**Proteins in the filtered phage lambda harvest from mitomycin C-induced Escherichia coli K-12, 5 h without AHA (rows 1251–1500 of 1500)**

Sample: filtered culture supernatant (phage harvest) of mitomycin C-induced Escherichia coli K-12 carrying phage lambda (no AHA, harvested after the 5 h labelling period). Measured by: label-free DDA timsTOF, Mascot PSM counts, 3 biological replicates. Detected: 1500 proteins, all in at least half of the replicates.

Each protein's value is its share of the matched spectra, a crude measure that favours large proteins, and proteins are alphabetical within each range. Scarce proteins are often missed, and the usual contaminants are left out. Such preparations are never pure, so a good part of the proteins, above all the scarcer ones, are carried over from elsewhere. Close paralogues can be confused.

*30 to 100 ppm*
gene	accession	name	matched_species
A0A0K2FIJ3	A0A0K2FIJ3	Integrase	Lambdavirus lambda
acpP	P0A6A8	Acyl carrier protein	Escherichia coli
add	B1XF88	Adenosine deaminase	Escherichia coli
ais	B1X8W5	Lipopolysaccharide core heptose(II)-phosphate phosphatase	Escherichia coli
alaA	P0A959	Glutamate-pyruvate aminotransferase AlaA	Escherichia coli
allB	B1XGB0	Allantoinase	Escherichia coli
arsC	P0AB96	Arsenate reductase	Escherichia coli
artQ	P0AE34	Arginine ABC transporter permease protein ArtQ	Escherichia coli
ascG	P24242	HTH-type transcriptional regulator AscG	Escherichia coli
bamE	P0A937	Outer membrane protein assembly factor BamE	Escherichia coli
barA	P0AEC5	Signal transduction histidine-protein kinase BarA	Escherichia coli
bdcR	P39334	HTH-type transcriptional repressor BdcR	Escherichia coli
bioH	B1X758	Pimeloyl-[acyl-carrier protein] methyl ester esterase	Escherichia coli
bolA	P0ABE2	DNA-binding transcriptional regulator BolA	Escherichia coli
btsT	P39396	Pyruvate/proton symporter BtsT	Escherichia coli
C6ZCW6	C6ZCW6	Replication protein P	Lambdavirus lambda
cca	B1XG61	Multifunctional CCA protein	Escherichia coli
cheA	P07363	Chemotaxis protein CheA	Escherichia coli
cheY	P0AE67	Chemotaxis protein CheY	Escherichia coli
cheZ	P0A9H9	Protein phosphatase CheZ	Escherichia coli
clsA	P0A6H8	Cardiolipin synthase A	Escherichia coli
coaA	P0A6I3	Pantothenate kinase	Escherichia coli
codB	P0AA82	Cytosine permease	Escherichia coli
cpxP	P0AE85	Periplasmic protein CpxP	Escherichia coli
cra	P0ACP1	Catabolite repressor/activator	Escherichia coli
cueO	P36649	Multicopper oxidase CueO	Escherichia coli
cycA	P0AAE0	D-serine/D-alanine/glycine transporter	Escherichia coli
dacB	P24228	D-alanyl-D-alanine carboxypeptidase DacB	Escherichia coli
ddlB	P07862	D-alanine--D-alanine ligase B	Escherichia coli
dinD	P23840	DNA damage-inducible protein D	Escherichia coli
dnaG	P0ABS5	DNA primase	Escherichia coli
dnaT	P0A8J2	Replication restart protein DnaT	Escherichia coli
dnaX	P06710	DNA polymerase III subunit tau	Escherichia coli
dppA	P23847	Dipeptide-binding protein	Escherichia coli
dsbD	P36655	Thiol:disulfide interchange protein DsbD	Escherichia coli
elaA	P0AEH3	Protein ElaA	Escherichia coli
epd	P0A9B6	D-erythrose-4-phosphate dehydrogenase	Escherichia coli
epmA	P0A8N7	Elongation factor P--(R)-beta-lysine ligase	Escherichia coli
eptC	P0CB39	Phosphoethanolamine transferase EptC	Escherichia coli
exoD	P75717	Putative uncharacterized protein ExoD	Escherichia coli
fadA	P21151	3-ketoacyl-CoA thiolase FadA	Escherichia coli
fadB	B1XAK8	Fatty acid oxidation complex subunit alpha	Escherichia coli
fdhD	B1XB63	Sulfur carrier protein FdhD	Escherichia coli
flgI	P0A6S3	Flagellar P-ring protein	Escherichia coli
folA	P0ABQ4	Dihydrofolate reductase	Escherichia coli
folC	P08192	Dihydrofolate synthase/folylpolyglutamate synthase	Escherichia coli
folM	P0AFS3	Dihydromonapterin reductase	Escherichia coli
frmR	P0AAP3	Transcriptional repressor FrmR	Escherichia coli
fsaA	P78055	Fructose-6-phosphate aldolase 1	Escherichia coli
ftsX	P0AC30	Cell division protein FtsX	Escherichia coli
galR	P03024	HTH-type transcriptional regulator GalR	Escherichia coli
ggaR	P0ACM5	HTH-type transcriptional regulator GgaR	Escherichia coli
glcG	P0AEQ1	Protein GlcG	Escherichia coli
glpX	P0A9C9	Fructose-1,6-bisphosphatase 1 class 2	Escherichia coli
glsA1	P77454	Glutaminase 1	Escherichia coli
gntR	P0ACP5	HTH-type transcriptional regulator GntR	Escherichia coli
grxA	P68688	Glutaredoxin 1	Escherichia coli
gudD	P0AES2	Glucarate dehydratase	Escherichia coli
hda	B1XAX1	DnaA regulatory inactivator Hda	Escherichia coli
hemF	B1XAA7	Oxygen-dependent coproporphyrinogen-III oxidase	Escherichia coli
hflD	B1XA42	High frequency lysogenization protein HflD	Escherichia coli
hmp	P24232	Flavohemoprotein	Escherichia coli
iaaA	P37595	Isoaspartyl peptidase	Escherichia coli
ihfA	P0A6X7	Integration host factor subunit alpha	Escherichia coli
iscA	P0AAC8	Iron-binding protein IscA	Escherichia coli
ispE	B1XAP9	4-diphosphocytidyl-2-C-methyl-D-erythritol kinase	Escherichia coli
lexA	P0A7C2	LexA repressor	Escherichia coli
lipA	C4ZWB5	Lipoyl synthase	Escherichia coli
livG	P0A9S7	High-affinity branched-chain amino acid transport ATP-binding protein LivG	Escherichia coli
lsrF	B1XEA5	3-hydroxy-5-phosphonooxypentane-2,4-dione thiolase	Escherichia coli
mak	P23917	Fructokinase	Escherichia coli
malM	P03841	Maltose operon periplasmic protein	Escherichia coli
matP	P0A8N0	Macrodomain Ter protein	Escherichia coli
mgtA	P0ABB8	Magnesium-transporting ATPase, P-type 1	Escherichia coli
mltA	P0A935	Membrane-bound lytic murein transglycosylase A	Escherichia coli
mrcB	P02919	Penicillin-binding protein 1B	Escherichia coli
mtfA	B1X6C4	Mlc titration factor A	Escherichia coli
mug	P0A9H1	G/U mismatch-specific DNA glycosylase	Escherichia coli
murG	B1XC67	UDP-N-acetylglucosamine--N-acetylmuramyl-(pentapeptide) pyrophosphoryl-undecaprenol N-acetylglucosamine transferase	Escherichia coli
nanM	P39371	N-acetylneuraminate epimerase	Escherichia coli
narP	P31802	Nitrate/nitrite response regulator protein NarP	Escherichia coli
nlpI	P0AFB1	Lipoprotein NlpI	Escherichia coli
nrdR	P0A8D0	Transcriptional repressor NrdR	Escherichia coli
nudJ	P0AEI6	Phosphatase NudJ	Escherichia coli
nuoB	P0AFC7	NADH-quinone oxidoreductase subunit B	Escherichia coli
nuoE	P0AFD1	NADH-quinone oxidoreductase subunit E	Escherichia coli
osmB	P0ADA7	Osmotically-inducible lipoprotein B	Escherichia coli
otsB	P31678	Trehalose-6-phosphate phosphatase	Escherichia coli
paeA	P0AE45	Polyamine export protein	Escherichia coli
pcnB	P0ABF1	Poly(A) polymerase I	Escherichia coli
pepE	P0A7C6	Peptidase E	Escherichia coli
phoB	P0AFJ5	Phosphate regulon transcriptional regulatory protein PhoB	Escherichia coli
pncA	P21369	Nicotinamidase	Escherichia coli
potG	P31134	Putrescine transport ATP-binding protein PotG	Escherichia coli
ppiC	P0A9L5	Peptidyl-prolyl cis-trans isomerase C	Escherichia coli
ppnP	P0C037	Pyrimidine/purine nucleoside phosphorylase	Escherichia coli
pspB	P0AFM9	Phage shock protein B	Escherichia coli
pspE	P23857	Thiosulfate sulfurtransferase PspE	Escherichia coli
ptrB	P24555	Protease 2	Escherichia coli
queE	P64554	7-carboxy-7-deazaguanine synthase	Escherichia coli
raiA	P0AD49	Ribosome-associated inhibitor A	Escherichia coli
rdsA	P37631	Ribosomal RNA dihydrouridine synthase	Escherichia coli
rep	P09980	ATP-dependent DNA helicase Rep	Escherichia coli
rfbC	P37745	dTDP-4-dehydrorhamnose 3,5-epimerase	Escherichia coli
rimI	P0A944	[Ribosomal protein bS18]-alanine N-acetyltransferase	Escherichia coli
rlmE	P0C0R7	Ribosomal RNA large subunit methyltransferase E	Escherichia coli
rlmF	B1X7D7	Ribosomal RNA large subunit methyltransferase F	Escherichia coli
rlmN	B1XAZ2	Dual-specificity RNA methyltransferase RlmN	Escherichia coli
rof	P0AFW8	Protein rof	Escherichia coli
rph	P0CG18	Ribonuclease PH	Escherichia coli
rplT	P0A7L3	Large ribosomal subunit protein bL20	Escherichia coli
rpmE	P0A7M9	Large ribosomal subunit protein bL31	Escherichia coli
rseP	P0AEH1	Regulator of sigma-E protease RseP	Escherichia coli
selU	B1XFT8	tRNA 2-selenouridine synthase	Escherichia coli
sixA	P76502	Phosphohistidine phosphatase SixA	Escherichia coli
slt	P0AGC3	Soluble lytic murein transglycosylase	Escherichia coli
smrB	P0A8B2	Ribosome rescue factor SmrB	Escherichia coli
speF	P24169	Inducible ornithine decarboxylase	Escherichia coli
surE	P0A840	5'/3'-nucleotidase SurE	Escherichia coli
tam	B1XEA7	Trans-aconitate 2-methyltransferase	Escherichia coli
tcyL	P0AFT2	L-cystine transport system permease protein TcyL	Escherichia coli
tcyN	P37774	L-cystine transport system ATP-binding protein TcyN	Escherichia coli
tdcE	P42632	PFL-like enzyme TdcE	Escherichia coli
tdcF	P0AGL2	Putative reactive intermediate deaminase TdcF	Escherichia coli
tdk	P23331	Thymidine kinase	Escherichia coli
thiB	P31550	Thiamine-binding periplasmic protein	Escherichia coli
tolA	P19934	Tol-Pal system protein TolA	Escherichia coli
tolR	P0ABV6	Tol-Pal system protein TolR	Escherichia coli
trmH	P0AGJ2	tRNA (guanosine(18)-2'-O)-methyltransferase	Escherichia coli
trmJ	P0AE01	tRNA (cytidine/uridine-2'-O-)-methyltransferase TrmJ	Escherichia coli
tsaD	B1XG69	tRNA N6-adenosine threonylcarbamoyltransferase	Escherichia coli
tsaE	P0AF67	tRNA threonylcarbamoyladenosine biosynthesis protein TsaE	Escherichia coli
tsx	P0A927	Nucleoside-specific channel-forming protein Tsx	Escherichia coli
tyrR	P07604	HTH-type transcriptional regulatory protein TyrR	Escherichia coli
uhpA	P0AGA6	Transcriptional regulatory protein UhpA	Escherichia coli
wecE	P27833	dTDP-4-amino-4,6-dideoxygalactose transaminase	Escherichia coli
yagH	P77713	Putative beta-xylosidase	Escherichia coli
yagU	P0AAA1	Inner membrane protein YagU	Escherichia coli
ybbA	P0A9T8	Uncharacterized ABC transporter ATP-binding protein YbbA	Escherichia coli
ybcJ	P0AAS7	Putative RNA-binding protein YbcJ	Escherichia coli
ybeL	P0AAT9	Uncharacterized protein YbeL	Escherichia coli
ybhA	P21829	Pyridoxal phosphate phosphatase YbhA	Escherichia coli
ybhG	B1X7C5	UPF0194 membrane protein YbhG	Escherichia coli
ybhJ	P75764	Uncharacterized protein YbhJ	Escherichia coli
ybiJ	P0AAX3	Uncharacterized protein YbiJ	Escherichia coli
ybjL	B1X7Y8	Putative transport protein YbjL	Escherichia coli
ychJ	B1XAS5	UPF0225 protein YchJ	Escherichia coli
yciA	P0A8Z0	Acyl-CoA thioester hydrolase YciA	Escherichia coli
yciE	P21363	Protein YciE	Escherichia coli
yciK	P31808	Uncharacterized oxidoreductase YciK	Escherichia coli
yciW	P76035	Uncharacterized protein YciW	Escherichia coli
ycjW	P77615	Uncharacterized HTH-type transcriptional regulator YcjW	Escherichia coli
ydbK	P52647	Probable pyruvate-flavodoxin oxidoreductase	Escherichia coli
ydcS	P76108	Bifunctional polyhydroxybutyrate synthase / ABC transporter periplasmic binding protein	Escherichia coli
ydeJ	P31131	Protein YdeJ	Escherichia coli
ydhQ	P77552	Protein YdhQ	Escherichia coli
ydhR	P0ACX3	Putative monooxygenase YdhR	Escherichia coli
yecF	P0AD07	Uncharacterized protein YecF	Escherichia coli
yedD	P31063	Uncharacterized lipoprotein YedD	Escherichia coli
yegH	P76389	UPF0053 protein YegH	Escherichia coli
yeiE	P0ACR4	Uncharacterized HTH-type transcriptional regulator YeiE	Escherichia coli
yejM	P0AD27	Inner membrane protein YejM	Escherichia coli
yfcF	P77544	Glutathione S-transferase YfcF	Escherichia coli
yfeY	P76537	Uncharacterized protein YfeY	Escherichia coli
yffB	P24178	Protein YffB	Escherichia coli
yhbW	P0ADV5	Luciferase-like monooxygenase	Escherichia coli
yhfA	P0ADX1	Protein YhfA	Escherichia coli
yhhW	P46852	Quercetin 2,3-dioxygenase	Escherichia coli
yiaD	P37665	Probable lipoprotein YiaD	Escherichia coli
yicH	P31433	AsmA family protein YicH	Escherichia coli
yigI	P0ADP2	Medium/long-chain acyl-CoA thioesterase YigI	Escherichia coli
yihI	P0A8H6	Der GTPase-activating protein YihI	Escherichia coli
yihX	P0A8Y3	Alpha-D-glucose 1-phosphate phosphatase YihX	Escherichia coli
yiiQ	P32160	Uncharacterized protein YiiQ	Escherichia coli
yjbJ	P68206	UPF0337 protein YjbJ	Escherichia coli
yjbR	P0AF50	Uncharacterized protein YjbR	Escherichia coli
yjdN	P16681	Protein YjdN	Escherichia coli
yjjX	B1XFK4	Inosine/xanthosine triphosphatase	Escherichia coli
ynfB	B1XF48	UPF0482 protein YnfB	Escherichia coli
yohF	P33368	Uncharacterized oxidoreductase YohF	Escherichia coli
ypeA	P76539	Acetyltransferase YpeA	Escherichia coli
yqcA	P65367	Flavodoxin YqcA	Escherichia coli
yqjC	P42616	Protein YqjC	Escherichia coli
ytfP	P0AE48	Gamma-glutamylcyclotransferase family protein YtfP	Escherichia coli
zapD	B1XC78	Cell division protein ZapD	Escherichia coli
zapE	P64612	Cell division protein ZapE	Escherichia coli
zur	P0AC51	Zinc uptake regulation protein	Escherichia coli

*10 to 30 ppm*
gene	accession	name	matched_species
A0A0K2FI76	A0A0K2FI76	Superinfection exclusion protein B	Lambdavirus lambda
allR	P0ACN4	HTH-type transcriptional repressor AllR	Escherichia coli
argP	P0A8S1	HTH-type transcriptional regulator ArgP	Escherichia coli
cobT	B1X6S9	Nicotinate-nucleotide--dimethylbenzimidazole phosphoribosyltransferase	Escherichia coli
cspD	P0A968	Cold shock-like protein CspD	Escherichia coli
csqR	P32144	HTH-type transcriptional repressor CsqR	Escherichia coli
cydC	P23886	Glutathione/L-cysteine transport system ATP-binding/permease protein CydC	Escherichia coli
dmlA	P76251	D-malate dehydrogenase [decarboxylating]	Escherichia coli
eutC	B1XAB1	Ethanolamine ammonia-lyase small subunit	Escherichia coli
fdx	P0A9R4	2Fe-2S ferredoxin	Escherichia coli
frdB	P0AC47	Fumarate reductase iron-sulfur subunit	Escherichia coli
glnL	P0AFB5	Sensory histidine kinase/phosphatase NtrB	Escherichia coli
hemW	P52062	Heme chaperone HemW	Escherichia coli
hypB	P0AAN3	Hydrogenase maturation factor HypB	Escherichia coli
ilvH	P00894	Acetolactate synthase isozyme 3 small subunit	Escherichia coli
int	P27078	Integrase	Enterobacteria phage 434
ispU	P60472	Ditrans,polycis-undecaprenyl-diphosphate synthase ((2E,6E)-farnesyl-diphosphate specific)	Escherichia coli
lasT	P37005	Uncharacterized tRNA/rRNA methyltransferase LasT	Escherichia coli
lnt	P23930	Apolipoprotein N-acyltransferase	Escherichia coli
lpxC	P0A725	UDP-3-O-acyl-N-acetylglucosamine deacetylase	Escherichia coli
maa	P77791	Maltose O-acetyltransferase	Escherichia coli
malY	P23256	Protein MalY	Escherichia coli
menD	B1X8X8	2-succinyl-5-enolpyruvyl-6-hydroxy-3-cyclohexene-1-carboxylate synthase	Escherichia coli
miaA	B1XDS2	tRNA dimethylallyltransferase	Escherichia coli
mlaF	P63386	Intermembrane phospholipid transport system ATP-binding protein MlaF	Escherichia coli
mltG	P28306	Endolytic murein transglycosylase	Escherichia coli
mnmC	B1X935	tRNA 5-methylaminomethyl-2-thiouridine biosynthesis bifunctional protein MnmC	Escherichia coli
modC	P09833	Molybdenum import ATP-binding protein ModC	Escherichia coli
mrdA	P0AD65	Peptidoglycan D,D-transpeptidase MrdA	Escherichia coli
nanY	P39353	2,7-anhydro-N-acetylneuraminate hydratase	Escherichia coli
O	P03688	Replication protein O	Escherichia phage lambda
ompW	P0A915	Outer membrane protein W	Escherichia coli
panE	P0A9J4	2-dehydropantoate 2-reductase	Escherichia coli
plsC	D0VEY7	1-acyl-sn-glycerol-3-phosphate acyltransferase	Escherichia coli
pqqU	P76115	Pyrroloquinoline quinone transporter	Escherichia coli
prkB	P0AEX5	Probable phosphoribulokinase	Escherichia coli
prlF	P15373	Antitoxin PrlF	Escherichia coli
prmC	P0ACC1	Release factor glutamine methyltransferase	Escherichia coli
putA	P09546	Bifunctional protein PutA	Escherichia coli
ravA	C4ZZ24	Regulatory ATPase RavA	Escherichia coli
rpiR	P0ACS7	HTH-type transcriptional regulator RpiR	Escherichia coli
rplP	P0ADY7	Large ribosomal subunit protein uL16	Escherichia coli
rplR	P0C018	Large ribosomal subunit protein uL18	Escherichia coli
smpB	P0A832	SsrA-binding protein	Escherichia coli
sufA	P77667	Iron-sulfur cluster assembly protein SufA	Escherichia coli
tdh	B1X950	L-threonine 3-dehydrogenase	Escherichia coli
treR	P36673	HTH-type transcriptional regulator TreR	Escherichia coli
trmD	P0A873	tRNA (guanine-N(1)-)-methyltransferase	Escherichia coli
uspC	P46888	Universal stress protein C	Escherichia coli
xylB	P09099	Xylulose kinase	Escherichia coli
yacL	P0A8E5	UPF0231 protein YacL	Escherichia coli
yahJ	P77554	Uncharacterized protein YahJ	Escherichia coli
ybaL	P39830	Putative cation/proton antiporter YbaL	Escherichia coli
ychN	P0AB52	Protein YchN	Escherichia coli
yciF	P21362	Protein YciF	Escherichia coli
ydeP	P77561	Protein YdeP	Escherichia coli
ygjR	P42599	Uncharacterized oxidoreductase YgjR	Escherichia coli
yieP	P31475	Uncharacterized HTH-type transcriptional regulator YieP	Escherichia coli
yjjG	P0A8Y1	Pyrimidine 5'-nucleotidase YjjG	Escherichia coli
yjjV	P39408	Uncharacterized metal-dependent hydrolase YjjV	Escherichia coli
yliI	P75804	Aldose sugar dehydrogenase YliI	Escherichia coli
ypdB	P0AE39	Transcriptional regulatory protein YpdB	Escherichia coli
zntA	P37617	Zinc/cadmium/lead-transporting P-type ATPase	Escherichia coli